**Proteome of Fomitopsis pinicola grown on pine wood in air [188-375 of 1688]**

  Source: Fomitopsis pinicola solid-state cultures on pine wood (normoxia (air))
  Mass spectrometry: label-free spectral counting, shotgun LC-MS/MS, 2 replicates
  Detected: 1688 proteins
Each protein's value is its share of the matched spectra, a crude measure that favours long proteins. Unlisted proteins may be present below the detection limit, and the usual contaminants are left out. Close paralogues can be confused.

  60S ribosomal protein L7 (FOMPIDRAFT_1024565) [S8E162] [0.13%]
  Septin-type G domain-containing protein (FOMPIDRAFT_1021904) [S8EGC6] [0.13%]
  Probable quinone oxidoreductase (FOMPIDRAFT_120340) [S8DXX7] [0.13%]
  Inorganic pyrophosphatase (FOMPIDRAFT_90256) [S8FTS9] [0.13%]
  Thiolase-like protein (FOMPIDRAFT_1124121) [S8E890] [0.13%]
  GDP-mannose 4,6-dehydratase (FOMPIDRAFT_1122381) [S8EB76] [0.13%]
  methylmalonate-semialdehyde dehydrogenase (CoA acylating) (FOMPIDRAFT_1141209) [S8EI46] [0.13%]
  3-isopropylmalate dehydrogenase (FOMPIDRAFT_1025558) [S8FBQ9] [0.13%]
  60S acidic ribosomal protein P0 (FOMPIDRAFT_1025519) [S8DY94] [0.13%]
  Fructose-bisphosphate aldolase (FOMPIDRAFT_1050906) [S8FLI7] [0.13%]
  O-acetylhomoserine ami (FOMPIDRAFT_1130593) [S8DSV9] [0.13%]
  GTP-binding nuclear protein (FOMPIDRAFT_1021148) [S8EPI9] [0.13%]
  2-methylcitrate dehydratase (FOMPIDRAFT_1024908) [S8F7X0] [0.13%]
  Adenosylhomocysteinase (FOMPIDRAFT_1024815) [S8F8I7] [0.13%]
  Fe2OG dioxygenase domain-containing protein (FOMPIDRAFT_1119271) [S8FUY4] [0.13%]
  Cytochrome P450 (FOMPIDRAFT_1033094) [S8DQQ5] [0.13%]
  1,4-alpha-glucan-branching enzyme (FOMPIDRAFT_61895) [S8F0M0] [0.13%]
  Saccharopine dehydrogenase (FOMPIDRAFT_1026538) [S8DL08] [0.13%]
  Eukaryotic translation initiation factor 3 subunit I (TIF34) [S8EPW0] [0.13%]
  Succinyl-CoA:3-ketoacid-coenzyme A transferase (FOMPIDRAFT_158854) [S8EPL1] [0.13%]
  Septin-type G domain-containing protein (FOMPIDRAFT_1024398) [S8FL02] [0.13%]
  Ketol-acid reductoisomerase, mitochondrial (FOMPIDRAFT_1024953) [S8E2N2] [0.13%]
  TOG domain-containing protein (FOMPIDRAFT_128315) [S8DZQ3] [0.12%]
  arginine--tRNA ligase (FOMPIDRAFT_1119011) [S8FVF7] [0.12%]
  ATP-dependent 6-phosphofructokinase (FOMPIDRAFT_1026181) [S8DTB5] [0.12%]
  Uncharacterized protein (FOMPIDRAFT_1047141) [S8EF56] [0.12%]
  2-isopropylmalate synthase (FOMPIDRAFT_1025911) [S8F006] [0.12%]
  Uricase (FOMPIDRAFT_1026455) [S8EVI9] [0.12%]
  NADP-dependent oxidoreductase domain-containing protein (FOMPIDRAFT_1022863) [S8FMI1] [0.12%]
  NAD-binding protein (FOMPIDRAFT_148670) [S8FSR0] [0.12%]
  Cobalamin-independent methionine synthase MetE C-terminal/archaeal domain-containing protein (FOMPIDRAFT_1024052) [S8FE31] [0.12%]
  Dipeptidyl-peptidase V (FOMPIDRAFT_96641) [S8EPY5] [0.12%]
  ATP citrate synthase (FOMPIDRAFT_1056543) [S8DIY9] [0.12%]
  Coatomer subunit beta' (FOMPIDRAFT_159804) [S8FRH1] [0.12%]
  Carrier domain-containing protein (FOMPIDRAFT_142780) [S8E041] [0.12%]
  D-lactate dehydrogenase (cytochrome) (FOMPIDRAFT_129619) [S8FJL4] [0.12%]
  Polyadenylate-binding protein (FOMPIDRAFT_1126356) [S8E172] [0.12%]
  60S ribosomal protein L8 (FOMPIDRAFT_1127094) [S8DYJ1] [0.12%]
  Anaphase-promoting complex subunit 4-like WD40 domain-containing protein (FOMPIDRAFT_1023695) [S8FGL1] [0.12%]
  TauD/TfdA-like domain-containing protein (FOMPIDRAFT_1059637) [S8FU14] [0.12%]
  Uncharacterized protein (FOMPIDRAFT_1026592) [S8DQ12] [0.12%]
  Vacuolar protein sorting-associated protein 1 (FOMPIDRAFT_1051435) [S8E045] [0.12%]
  Ribosomal protein S8 (FOMPIDRAFT_1025602) [S8DXF1] [0.11%]
  T-complex protein 1 subunit delta (FOMPIDRAFT_1132484) [S8DW79] [0.11%]
  RNA helicase (FOMPIDRAFT_1045103) [S8EL22] [0.11%]
  T-complex protein 1 subunit eta (FOMPIDRAFT_1022404) [S8EJD8] [0.11%]
  Structural maintenance of chromosomes protein (FOMPIDRAFT_1037945) [S8DX93] [0.11%]
  NAD-binding protein (FOMPIDRAFT_158881) [S8ELN7] [0.11%]
  2-hydroxyacid dehydrogenase (FOMPIDRAFT_1026385) [S8DML3] [0.11%]
  L-lactate dehydrogenase (cytochrome) (FOMPIDRAFT_1058029) [S8FSM8] [0.11%]
  Large ribosomal subunit protein uL18 C-terminal eukaryotes domain-containing protein (FOMPIDRAFT_1022326) [S8EHU1] [0.11%]
  NAD binding dehydrogenase (FOMPIDRAFT_1021223) [S8ETQ8] [0.11%]
  DIS3-like exonuclease 2 (FOMPIDRAFT_49092) [S8G070] [0.11%]
  Transcription factor (FOMPIDRAFT_1038218) [S8DUM3] [0.11%]
  glutamine--tRNA ligase (FOMPIDRAFT_1115624) [S8FQS4] [0.11%]
  Methyltransferase type 11 domain-containing protein (FOMPIDRAFT_1021214) [S8G7U6] [0.11%]
  Phenylalanine--tRNA ligase beta subunit (FOMPIDRAFT_1026498) [S8DIW7] [0.11%]
  Peptidase A1 domain-containing protein (FOMPIDRAFT_1022337) [S8EKF6] [0.11%]
  Glutathione S-transferase C-terminal-like protein (FOMPIDRAFT_160129) [S8ENV8] [0.11%]
  S-adenosylmethionine synthase (FOMPIDRAFT_1025924) [S8DPI6] [0.11%]
  Eukaryotic peptide chain release factor GTP-binding subunit (FOMPIDRAFT_1035273) [S8EHD3] [0.11%]
  L-lactate dehydrogenase (cytochrome) (FOMPIDRAFT_70027) [S8EGK0] [0.11%]
  serine--tRNA ligase (FOMPIDRAFT_1119187) [S8EAI0] [0.11%]
  Eukaryotic translation initiation factor 5B (FOMPIDRAFT_1038351) [S8DXM8] [0.11%]
  Glucosidase II subunit alpha (FOMPIDRAFT_158335) [S8ECS5] [0.11%]
  MICOS complex subunit MIC60 (FOMPIDRAFT_1023149) [S8EEK0] [0.11%]
  Protein kinase domain-containing protein (FOMPIDRAFT_1125104) [S8E7C0] [0.11%]
  Glutathione reductase (FOMPIDRAFT_1037476) [S8E5B9] [0.11%]
  NAD(P) transhydrogenase, mitochondrial (FOMPIDRAFT_125008) [S8ELV9] [0.11%]
  HECT-type E3 ubiquitin transferase (FOMPIDRAFT_1045646) [S8EIH5] [0.11%]
  Dihydrolipoyl dehydrogenase (FOMPIDRAFT_1026419) [S8DJU4] [0.11%]
  cytochrome-b5 reductase (FOMPIDRAFT_161535) [S8E7L5] [0.11%]
  14-3-3 domain-containing protein (FOMPIDRAFT_1031284) [S8E5Z7] [0.11%]
  Aminopeptidase (FOMPIDRAFT_1169421) [S8DMV1] [0.11%]
  5-oxoprolinase (FOMPIDRAFT_1038182) [S8F3H2] [0.11%]
  Succinate-semialdehyde dehydrogenase (FOMPIDRAFT_1024502) [S8FKC8] [0.11%]
  MGS-like domain-containing protein (FOMPIDRAFT_1060110) [S8ECN6] [0.11%]
  asparagine--tRNA ligase (FOMPIDRAFT_1022841) [S8EBY0] [0.11%]
  Glycogen debranching enzyme (FOMPIDRAFT_128035) [S8FR05] [0.11%]
  Elongation factor Tu (FOMPIDRAFT_1022100) [S8G0Q5] [0.1%]
  Importin N-terminal domain-containing protein (FOMPIDRAFT_154393) [S8FSV2] [0.1%]
  Large ribosomal subunit protein uL15/eL18 domain-containing protein (FOMPIDRAFT_1022488) [S8FY46] [0.1%]
  NAD-binding protein (FOMPIDRAFT_161248) [S8EHP8] [0.1%]
  Coatomer subunit gamma (FOMPIDRAFT_1115899) [S8EGN7] [0.1%]
  Transcriptional repressor Tup1 N-terminal domain-containing protein (FOMPIDRAFT_1154080) [S8DKS9] [0.1%]
  Lysine--tRNA ligase (FOMPIDRAFT_1025114) [S8DX32] [0.1%]
  Importin subunit alpha (FOMPIDRAFT_1028341) [S8G0Z6] [0.1%]
  Coronin (FOMPIDRAFT_1026006) [S8DUH9] [0.1%]
  D-isomer specific 2-hydroxyacid dehydrogenase NAD-binding domain-containing protein (FOMPIDRAFT_51222) [S8EL00] [0.099%]
  3-ketoacyl-CoA thiolase (FOMPIDRAFT_1059682) [S8FTH8] [0.099%]
  RuvB-like helicase (FOMPIDRAFT_1030917) [S8FCW8] [0.099%]
  Uncharacterized protein (FOMPIDRAFT_1027245) [S8FX09] [0.099%]
  Mitochondrial carrier (FOMPIDRAFT_1022073) [S8EFP6] [0.099%]
  Fumarylacetoacetase-like C-terminal domain-containing protein (FOMPIDRAFT_1024504) [S8E5Y2] [0.099%]
  Phosphoacetylglucosamine mutase (FOMPIDRAFT_1141107) [S8EFM0] [0.099%]
  Fe2OG dioxygenase domain-containing protein (FOMPIDRAFT_1111223) [S8FWI8] [0.099%]
  Amidohydrolase-related domain-containing protein (FOMPIDRAFT_85725) [S8E1X4] [0.098%]
  Eukaryotic translation initiation factor 2 subunit gamma (FOMPIDRAFT_1148110) [S8FKM2] [0.097%]
  AMP-dependent synthetase/ligase domain-containing protein (FOMPIDRAFT_1025485) [S8DUH5] [0.097%]
  Enoyl reductase (ER) domain-containing protein (FOMPIDRAFT_1025056) [S8DXU9] [0.097%]
  AMP-dependent synthetase/ligase domain-containing protein (FOMPIDRAFT_1023925) [S8FPD4] [0.097%]
  3-hydroxyisobutyryl-CoA hydrolase (FOMPIDRAFT_126076) [S8FBQ0] [0.097%]
  Ubiquitin-like modifier-activating enzyme ATG7 (FOMPIDRAFT_1022889) [S8EGC3] [0.097%]
  NADH dehydrogenase [ubiquinone] flavoprotein 1, mitochondrial (FOMPIDRAFT_1026132) [S8DMC4] [0.097%]
  Pyruvate dehydrogenase E1 component subunit alpha (FOMPIDRAFT_1032244) [S8E0E0] [0.097%]
  Piwi domain-containing protein (FOMPIDRAFT_1026829) [S8EPA5] [0.097%]
  Glycoside hydrolase family 5 domain-containing protein (FOMPIDRAFT_139258) [S8ECE4] [0.096%]
  Enoyl reductase (ER) domain-containing protein (FOMPIDRAFT_1031239) [S8FKA1] [0.096%]
  NAD-binding protein (FOMPIDRAFT_152453) [S8DQE6] [0.095%]
  2,4-dienoyl-CoA reductase [(3E)-enoyl-CoA-producing] (FOMPIDRAFT_161638) [S8DT14] [0.095%]
  dihydroxy-acid dehydratase (FOMPIDRAFT_1139423) [S8EJI8] [0.095%]
  cysteine--tRNA ligase (FOMPIDRAFT_1113207) [S8FU15] [0.095%]
  Delta-aminolevulinic acid dehydratase (FOMPIDRAFT_1153232) [S8F668] [0.094%]
  Pre-mRNA-splicing factor RSE1 (FOMPIDRAFT_95487) [S8EML1] [0.094%]
  D-xylose 1-dehydrogenase (NADP(+), D-xylono-1,5-lactone-forming) (FOMPIDRAFT_153473) [S8G5G5] [0.094%]
  Sulfate adenylyltransferase (MET3) [S8FH60] [0.094%]
  Tubulin alpha chain (FOMPIDRAFT_1022222) [S8FZN2] [0.094%]
  NAD-binding protein (FOMPIDRAFT_162356) [S8DWL2] [0.093%]
  NADP-dependent oxidoreductase domain-containing protein (FOMPIDRAFT_1026259) [S8DNT8] [0.093%]
  26S proteasome regulatory subunit RPN2 (FOMPIDRAFT_87589) [S8EID3] [0.093%]
  D-xylose 1-dehydrogenase (NADP(+), D-xylono-1,5-lactone-forming) (FOMPIDRAFT_160703) [S8E6W1] [0.093%]
  Glycerol-3-phosphate dehydrogenase (FOMPIDRAFT_1021588) [S8EMD3] [0.092%]
  phosphatidylserine decarboxylase (FOMPIDRAFT_140862) [S8F1Y4] [0.092%]
  Eukaryotic translation initiation factor 3 subunit L (FOMPIDRAFT_1112341) [S8G3G7] [0.092%]
  NAD-binding protein (FOMPIDRAFT_159638) [S8FUZ9] [0.092%]
  Obg-like ATPase 1 (FOMPIDRAFT_1167253) [S8F4X4] [0.092%]
  RNA helicase (FOMPIDRAFT_1022210) [S8EJS7] [0.092%]
  CHAT domain-containing protein (FOMPIDRAFT_83684) [S8FYU5] [0.09%]
  Prolyl endopeptidase (FOMPIDRAFT_1035541) [S8EF69] [0.09%]
  protein kinase C (FOMPIDRAFT_1112130) [S8EJ91] [0.09%]
  40S ribosomal protein S24 (FOMPIDRAFT_1114147) [S8EGT4] [0.09%]
  L-aminoadipate-semialdehyde dehydrogenase (FOMPIDRAFT_1166520) [S8FG71] [0.09%]
  Uncharacterized protein (FOMPIDRAFT_130886) [S8DUT2] [0.09%]
  26S proteasome regulatory subunit 7 homolog (FOMPIDRAFT_1039237) [S8G6Y1] [0.09%]
  Intradiol ring-cleavage dioxygenases domain-containing protein (FOMPIDRAFT_1123737) [S8FNJ1] [0.09%]
  Sugar phosphate phosphatase (FOMPIDRAFT_1116265) [S8EET3] [0.09%]
  60S ribosomal protein L20 (FOMPIDRAFT_1025390) [S8DZB2] [0.09%]
  Isocitrate dehydrogenase (FOMPIDRAFT_1022325) [S8EFI1] [0.09%]
  Mitogen-activated protein kinase (FOMPIDRAFT_1147439) [S8FCM8] [0.09%]
  Caprin-1 dimerization domain-containing protein (FOMPIDRAFT_1163614) [S8FEH1] [0.09%]
  Polyketide synthase (FOMPIDRAFT_55309) [S8DP68] [0.089%]
  Peptidase M1 leukotriene A4 hydrolase/aminopeptidase C-terminal domain-containing protein (FOMPIDRAFT_1163900) [S8FMY8] [0.088%]
  ER membrane protein complex subunit 1 (FOMPIDRAFT_1163474) [S8E5L5] [0.088%]
  NAD-binding protein (FOMPIDRAFT_69056) [S8G4H9] [0.088%]
  ATP-dependent RNA helicase SUB2 (FOMPIDRAFT_160980) [S8E4A4] [0.088%]
  Ribosomal protein L19 (FOMPIDRAFT_1024798) [S8F8X1] [0.088%]
  T-complex protein 1 subunit zeta (FOMPIDRAFT_1059172) [S8EHB9] [0.088%]
  NAD-binding protein (FOMPIDRAFT_160885) [S8DT83] [0.088%]
  Carnitine O-acetyltransferase, mitochondrial (FOMPIDRAFT_1025351) [S8DZF3] [0.088%]
  Proteasome subunit alpha type (FOMPIDRAFT_1131639) [S8F292] [0.087%]
  Amidohydrolase-related domain-containing protein (FOMPIDRAFT_1062698) [S8DWF2] [0.086%]
  Pre-mRNA-processing factor 19 (FOMPIDRAFT_1157582) [S8EJI4] [0.086%]
  Nucleolar protein 56 (FOMPIDRAFT_1027507) [S8G535] [0.086%]
  2,3-bisphosphoglycerate-independent phosphoglycerate mutase (FOMPIDRAFT_1024867) [S8E343] [0.086%]
  Importin N-terminal domain-containing protein (FOMPIDRAFT_1139559) [S8FW71] [0.085%]
  Uncharacterized protein (FOMPIDRAFT_1047406) [S8EDH0] [0.085%]
  Creatinase/aminopeptidase (FOMPIDRAFT_1025722) [S8DQN6] [0.085%]
  Nucleoside diphosphate kinase (FOMPIDRAFT_1021070) [S8ESH9] [0.085%]
  Acetyl-CoA synthetase-like protein (FOMPIDRAFT_1144338) [S8EBM3] [0.085%]
  Rho GDP-dissociation inhibitor (FOMPIDRAFT_1022692) [S8EHP0] [0.085%]
  S-formylglutathione hydrolase (FOMPIDRAFT_150175) [S8EG24] [0.084%]
  Superoxide dismutase (FOMPIDRAFT_1025222) [S8F5D8] [0.083%]
  Cytochrome b-c1 complex subunit 2, mitochondrial (FOMPIDRAFT_1023992) [S8E5T2] [0.083%]
  Fructose-1,6-bisphosphatase (FOMPIDRAFT_1024556) [S8E531] [0.083%]
  glutamate--tRNA ligase (FOMPIDRAFT_1025810) [S8DS14] [0.083%]
  NADP-dependent oxidoreductase domain-containing protein (FOMPIDRAFT_128439) [S8FL78] [0.083%]
  NADH flavin oxidoreductase/NADH oxidase (FOMPIDRAFT_147664) [S8FIH8] [0.083%]
  XPG-I domain-containing protein (FOMPIDRAFT_1059005) [S8FXY2] [0.083%]
  Chitin-binding type-3 domain-containing protein (FOMPIDRAFT_159093) [S8EQV6] [0.083%]
  Cytochrome P450 (FOMPIDRAFT_1118911) [S8EBB4] [0.083%]
  ARM repeat-containing protein (FOMPIDRAFT_148769) [S8FBW6] [0.081%]
  Eukaryotic translation initiation factor 3 subunit D (FOMPIDRAFT_97722) [S8E0R4] [0.081%]
  Pyruvate dehydrogenase E1 component subunit beta (FOMPIDRAFT_1046783) [S8EHS1] [0.081%]
  glutathione transferase (FOMPIDRAFT_145952) [S8EYW8] [0.081%]
  Epoxide hydrolase N-terminal domain-containing protein (FOMPIDRAFT_1165064) [S8E1H1] [0.081%]
  RuvB-like helicase (FOMPIDRAFT_1060638) [S8FN50] [0.081%]
  UDP-N-acetylglucosamine diphosphorylase (FOMPIDRAFT_1150677) [S8DVN1] [0.079%]
  NADH-quinone oxidoreductase subunit D domain-containing protein (FOMPIDRAFT_1014731) [S8FQE8] [0.079%]
  Cytochrome P450 (FOMPIDRAFT_1163803) [S8E8C6] [0.079%]
  Dolichyl-diphosphooligosaccharide--protein glycosyltransferase subunit STT3 (FOMPIDRAFT_159423) [S8FSA4] [0.079%]
  Small ribosomal subunit protein uS2 (RPS0) [S8FGR9] [0.079%]
  DUF2433 domain-containing protein (FOMPIDRAFT_1131613) [S8F289] [0.079%]
  Myosin 5 (FOMPIDRAFT_100965) [S8DW45] [0.078%]
  beta-glucosidase (FOMPIDRAFT_100966) [S8DXL7] [0.078%]
  Chitin synthase (FOMPIDRAFT_160195) [S8FQT8] [0.078%]
  Enoyl reductase (ER) domain-containing protein (FOMPIDRAFT_1134389) [S8DLP2] [0.078%]
  Dienelactone hydrolase domain-containing protein (FOMPIDRAFT_1023529) [S8FHW2] [0.077%]
  GDP-L-fucose synthase (FOMPIDRAFT_1122425) [S8E779] [0.077%]